Title: Bactericidal permeability-increasing protein (BPI) in Homo sapiens

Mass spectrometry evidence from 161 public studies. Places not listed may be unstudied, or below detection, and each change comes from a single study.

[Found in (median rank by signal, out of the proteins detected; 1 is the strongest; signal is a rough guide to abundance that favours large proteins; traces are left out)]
  vertebra bone marrow — #39 of 5400 (1 study)
  blood neutrophils — #36 of 3500 (10 studies, middle half 29 to 42)
  kidney stone — #14 of 400 (1 study)
  pelvis bone marrow — #72 of 5500 (1 study)
  low-density neutrophils — #66 of 3200 (1 study)
  neutrophils — #65 of 2900 (5 studies, 40 to 85)
  pelvis — #110 of 5400 (1 study)
  leukocytes — #62 of 880 (1 study)
  white blood cells — #110 of 2100 (2 studies, 48 to 170)
  gingival crevicular fluid (Homo sapiens with microbial community) — #120 of 2500 (1 study)
  vertebra — #200 of 5700 (1 study)
  feces (microbial community with Homo sapiens) — #120 of 1600 (1 study)
  skull bone marrow — #200 of 4300 (1 study)
  vertebral bone marrow — #83 of 760 (1 study)
  dental calculus (microbial community with Homo sapiens) — #30 of 97 (4 studies, 17 to 58)
  dental calculus — #22 of 40 (3 studies, 17 to 24)
  dental plaque (microbial community with Homo sapiens) — #180 of 2500 (1 study)
  salivary gland stones — #58 of 190 (2 studies, 17 to 98)
  skull — #290 of 4200 (2 studies, 250 to 340)
  wound fluid — #130 of 750 (1 study)
  uterine fluid — #250 of 2400 (1 study)
  blood — #310 of 3400 (1 study)
  surgical drain fluid — #230 of 1700 (1 study)
  bronchoalveolar lavage fluid — #310 of 2800 (2 studies, 58 to 560)
  gingival crevicular fluid — #180 of 880 (1 study)
  thrombus — #260 of 1800 (2 studies, 150 to 370)
  saliva (microbial community with Homo sapiens) — #210 of 1100 (1 study)
  peripheral blood AML blasts — #510 of 5500 (1 study)
  drain fluid — #270 of 1500 (1 study)
  intervertebral disc (Homo sapiens with Mycobacterium tuberculosis) — #280 of 1400 (1 study)
  peripheral blood leukemia cells — #580 of 5600 (3 studies, 480 to 2200)
  vertebral bone — #170 of 360 (1 study)
  saliva — #260 of 770 (9 studies, middle half 240 to 330)
  sputum — #340 of 960 (3 studies, 32 to 380)
  spleen — #680 of 3200 (1 study)
  occipital artery — #840 of 4200 (1 study)
  mural thrombus — #560 of 1700 (1 study)
  bronchoalveolar lavage fluid (Homo sapiens with Severe acute respiratory syndrome coronavirus 2) — #370 of 720 (1 study)
  bile duct — #1000 of 4600 (1 study)
  ocular surface — #630 of 1600 (1 study)
  bone marrow leukemic blasts — #810 of 2200 (1 study)
  blood serum — #630 of 1300 (1 study)
  head and neck squamous cell carcinoma tumor — #1700 of 9200 (1 study)
  bone marrow plasma cells — #1300 of 4900 (2 studies, 1200 to 1400)
  lung alveoli — #780 of 1700 (1 study)
  rectal cancer — #1200 of 4000 (1 study)
  pancreatic tumor — #1400 of 5100 (4 studies, 1100 to 2700)
  oral squamous cell carcinoma — #1400 of 4600 (1 study)
  temporal artery — #1400 of 4200 (1 study)
  carotid atherosclerotic plaque — #1400 of 4400 (1 study)
  NB4 cells — #1300 of 3800 (1 study)
  sonicate fluid — #1200 of 2700 (1 study)
  liver metastasis — #1900 of 7000 (1 study)
  lung — #1800 of 5800 (5 studies, 600 to 2300)
  metastatic pancreatic ductal adenocarcinoma tumor — #2000 of 7000 (1 study)
  colorectal tumor — #1500 of 4000 (5 studies, 1200 to 4500)
  adrenal medulla — #1300 of 2400 (1 study)
  melanoma — #2100 of 6100 (2 studies, 1800 to 2500)
  colon — #2100 of 5800 (2 studies, 1400 to 2800)
  AML blasts — #2200 of 5800 (2 studies, 1100 to 3200)
  skin — #1700 of 3400 (4 studies, 1100 to 2100)
  umbilical cord blood — #1400 of 2200 (1 study)
  tear fluid — #1600 of 3200 (2 studies, 1400 to 1900)
  lung tumor — #2200 of 5700 (4 studies, 1800 to 4900)
  peripheral blood mononuclear cells — #2400 of 6100 (4 studies, 930 to 4000)
  acute myeloid leukemia cells — #2100 of 4300 (1 study)
  urinary bladder — #2300 of 4600 (1 study)
  craniopharyngioma — #2500 of 5300 (1 study)
  liver — #2500 of 5000 (8 studies, middle half 1800 to 3100)
  stratum corneum — #2100 of 3500 (1 study)
  subcutaneous adipose tissue — #2500 of 4800 (2 studies, 2200 to 2800)
  myocardium — #2800 of 6000 (1 study)
  hepatocytes — #2700 of 5200 (1 study)
  MUTZ-3 cells — #2400 of 4200 (1 study)
  exocrine pancreas — #3200 of 6700 (1 study)
  tonsil — #2800 of 5000 (1 study)
  sperm — #3300 of 6800 (2 studies, 910 to 5700)
  T cells — #2600 of 4000 (1 study)
  iPSC-derived neurons — #3600 of 6600 (1 study)
  pleura — #3300 of 5500 (1 study)
  thoracic aorta — #3700 of 6800 (1 study)
  tumor — #3700 of 6200 (1 study)
  liver sinusoidal endothelial cells — #3900 of 6800 (1 study)
  MDA-MB-231 cells — #4100 of 6200 (1 study)
  mobilized peripheral blood CD34+ cells — #4900 of 8300 (1 study)
  hepatic stellate cells — #4300 of 6400 (1 study)
  cultured cancer cells — #5000 of 8300 (1 study)

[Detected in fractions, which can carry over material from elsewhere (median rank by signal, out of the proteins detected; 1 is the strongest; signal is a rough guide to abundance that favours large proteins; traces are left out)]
  dental calculus, insoluble fraction (microbial community with Homo sapiens) — #27 of 290 (1 study)
  wound fluid, peptide fraction (<30 kDa filtrate) — #70 of 840 (1 study)
  neutrophils, neutrophil extracellular traps — #70 of 640 (1 study)
  saliva, extracellular vesicles — #90 of 900 (2 studies, 64 to 120)
  neutrophils, cytosol — #180 of 1500 (1 study)
  lung, insoluble fraction — #300 of 1400 (1 study)

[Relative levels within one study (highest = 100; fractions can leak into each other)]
  HCC1599 cells 100, HCC2157 cells 95, MDA-MB-231 cells 79, MDA-MB-468 cells 79, down to SUM185PE cells 42
  Kupffer cells 100, hepatocytes 1, hepatic stellate cells 1, liver sinusoidal endothelial cells 1
  pelvis 100, vertebra 55, skull 39
  stromal vascular fraction 100, white adipose tissue 10

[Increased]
  ascending colon biopsies from pediatric patients; Crohn's disease affected area vs control: 10-fold (n=32)
  ascending colon biopsies from pediatric patients; ulcerative colitis affected area vs control: 6.1-fold (n=30)
  extracellular vesicles isolated from the interstitium of human colon tissue; colon tumour vs non-tumour mucosa: 3.7-fold (n=10)
  colon tissue from colorectal cancer patients; colorectal cancer tumor vs adjacent normal tissue: 2.1-fold (n=45)
  colon mucosa from surgical resections of humans; inflamed Crohn's disease vs non-IBD control: 9.1-fold (n=8)
  CD34-positive hematopoietic stem cells from mobilized peripheral blood of healthy donors, expanded in vitro; 14 days on 2D polystyrene vs day 0: 5.7-fold (n=4)
  CD34-positive hematopoietic stem cells from mobilized peripheral blood of healthy donors, expanded in vitro; 14 days on 3D PDMS scaffolds vs day 0: 7.2-fold (n=4)
  human HL-60 acute myeloid leukemia cells; venetoclax-azacitidine resistant subline vs parental: quantified only in resistant (n=4)
  infrarenal abdominal aorta tissue from human adults; aneurysm tissue without thrombus vs control aorta: 7.7-fold (n=5)
  RIPA-soluble protein fraction of human liver tissue; severe alcohol-related hepatitis vs healthy liver: 6.6-fold (n=11)
  RIPA-soluble protein fraction of human liver tissue; severe alcohol-related hepatitis vs alcohol-related cirrhosis: 9.1-fold (n=12)
  skin biopsies of human volunteers; skin incision vs contralateral non-incised skin: 4.3-fold (n=21)
  full-thickness skin biopsies from leg wounds of healthy older adults; 2 days after wounding vs 1 day after wounding: 2.7-fold (n=14)
  full-thickness skin biopsies from leg wounds of healthy older adults; 7 days after wounding vs 1 day after wounding: 1.9-fold (n=14)
  sonicate fluid from arthroplasty components removed at revision surgery from people; periprosthetic joint infection vs non-infectious arthroplasty failure: 11-fold (n=24)
  postoperative abdominal drain fluid from patients after pancreatic surgery; postoperative leakage vs no leakage, day 3 after surgery: 2.6-fold (n=14)
  tissue-engineered human veins; reconditioning with whole blood vs decellularized: 5.8-fold (n=15)

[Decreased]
  human A549 cells; PR8 virus with NS1 F103/M106 infection vs mock: 1.6-fold (n=6)
  high-abundance-protein-depleted serum from adult humans; COVID-19 patients vs healthy controls: 2.9-fold (n=7)
  fresh-frozen tumour tissue from patients with liver or bile duct cancers; hepatocellular carcinoma vs intrahepatic cholangiocarcinoma on normal liver: 7.4-fold (n=6)
  monocyte-derived myeloid cells from healthy human blood donors vs monocytes from healthy human blood donors; M1 macrophages vs monocytes: quantified only in Monocytes (n=3)
  erythrocyte membrane vesicles extruded from ghosts of human donor erythrocytes; blood frozen at -80 °C for 21 days vs fresh, extruded vesicles: 10-fold (n=3)
  erythrocyte membrane vesicles from human donor erythrocytes, purified by ultracentrifugation on a citrate cushion; blood frozen at -80 °C for 21 days vs fresh, ultracentrifuged vesicles: 3.1-fold (n=3)

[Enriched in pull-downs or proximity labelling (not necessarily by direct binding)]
  human cerebrospinal fluid peptides in the flow-through of mixed-mode anion exchange glycopeptide enrichment; nanoparticle set A enrichment vs no nanoparticles: 15-fold (n=2)
  human cerebrospinal fluid peptides in the flow-through of mixed-mode anion exchange glycopeptide enrichment; nanoparticle set B enrichment vs no nanoparticles: 4-fold (n=2)

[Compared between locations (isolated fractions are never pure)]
  Homo sapiens; primary adipocytes vs stromal vascular fraction: 20-fold lower (n=7)
  Homo sapiens; low-density vs normal-density neutrophils, both from G-CSF-treated donors: 1.9-fold lower (n=6)
  Homo sapiens; skull vs pelvis: 2.4-fold lower (n=15)
  Homo sapiens; whole adipose tissue vs stromal vascular fraction: 8.9-fold lower (n=7)